## ACAA2 (3-ketoacyl-CoA thiolase, mitochondrial), Sus scrofa

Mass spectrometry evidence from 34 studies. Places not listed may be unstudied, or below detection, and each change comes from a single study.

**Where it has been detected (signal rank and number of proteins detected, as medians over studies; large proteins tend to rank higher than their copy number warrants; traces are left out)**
- left ventricle — no. 30 of 5000 (1 study)
- right ventricle — no. 33 of 5000 (1 study)
- right atrium — no. 49 of 5200 (1 study)
- left atrium — no. 50 of 5200 (1 study)
- heart — no. 35 of 1400 (1 study)
- heart left ventricle — no. 100 of 2400 (2 studies, 92 to 110)
- liver — no. 140 of 3700 (2 studies, 21 to 260)
- heart — no. 160 of 2400 (1 study)
- longissimus dorsi muscle — no. 440 of 5100 (1 study)
- kidney — no. 390 of 3300 (1 study)
- breast — no. 420 of 2200 (1 study)
- skeletal muscle — no. 390 of 1900 (2 studies, 300 to 480)
- artery — no. 490 of 2100 (1 study)
- anterior pituitary cells — no. 860 of 6400 (1 study)
- glomerulus — no. 410 of 1400 (1 study)
- distal colon — no. 680 of 3200 (1 study)
- vocal fold — no. 520 of 1600 (1 study)
- sperm — no. 540 of 1700 (1 study)
- lung — no. 700 of 2800 (2 studies, 290 to 1100)
- cecum — no. 820 of 3500 (1 study)
- ileum — no. 910 of 3300 (1 study)
- sperm — no. 630 of 1500 (2 studies, 490 to 770)
- pituitary gland — no. 1400 of 6400 (1 study)
- granulosa cells — no. 1000 of 3700 (2 studies, 1000 to 1100)
- pancreatic ductal organoids — no. 1600 of 8300 (1 study)
- stomach pylorus — no. 990 of 3000 (1 study)
- duodenum — no. 1100 of 3500 (1 study)
- lung — no. 1300 of 4200 (2 studies, 1200 to 1400)
- airway leukocytes — no. 970 of 2400 (1 study)
- jejunum — no. 1200 of 3500 (1 study)
- small intestine submucosa — no. 780 of 1300 (1 study)
- lung lower lobe — no. 1200 of 3200 (1 study)
- lung upper lobe — no. 1200 of 2900 (1 study)
- endometrium — no. 1700 of 5100 (1 study)
- pancreas — no. 1900 of 6500 (2 studies, 1100 to 2700)
- peripheral blood mononuclear cells — no. 1500 of 2800 (1 study)
- proximal colon — no. 2000 of 3500 (1 study)
- caudate nucleus — no. 2500 of 5100 (1 study)
- cerebral cortex — no. 2700 of 4600 (1 study)

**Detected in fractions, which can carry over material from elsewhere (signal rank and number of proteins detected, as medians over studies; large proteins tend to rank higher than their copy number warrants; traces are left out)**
- liver, microsomes — no. 23 of 1800 (1 study)
- liver, microsomes — no. 44 of 1600 (1 study)
- liver, cytosol — no. 300 of 1300 (1 study)
- artery, decellularized extracellular matrix — no. 520 of 2400 (1 study)

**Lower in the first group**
- longissimus dorsi muscle of small-body Lijiang pigs; 6 months vs 0 months old, small-body Lijiang pigs: 2.9x (n=3)
- skeletal muscle (tibialis cranialis) of 3.5-month-old pigs; Duchenne muscular dystrophy model (DMD exon 52 deletion) vs wild type: 2.4x (n=3)